# DG 42:0

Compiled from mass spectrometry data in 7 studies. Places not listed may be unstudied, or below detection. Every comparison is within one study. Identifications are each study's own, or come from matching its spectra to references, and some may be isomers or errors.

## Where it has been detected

* hepatocytes (Homo sapiens) — 1 study
* blood plasma (Homo sapiens) — 1 study
* HEK293T cells (Homo sapiens) — 1 study
* macrophages (Mus musculus) — 1 study
* sciatic nerve (Mus musculus) — 1 study
* ear skin (Mus musculus) — 1 study
* supraspinatus muscle (Rattus norvegicus) — 1 study

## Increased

* Spade vs wild type at 4 weeks, in ear skin of mice at 4 weeks of age: 2.7× (n=3)
* Spade vs wild type at 8 weeks, in ear skin of mice at 8 weeks of age: 2.6× (n=4)
* Spade vs wild type at 10 weeks, in ear skin of mice at 10 weeks of age: 3.2× (n=3)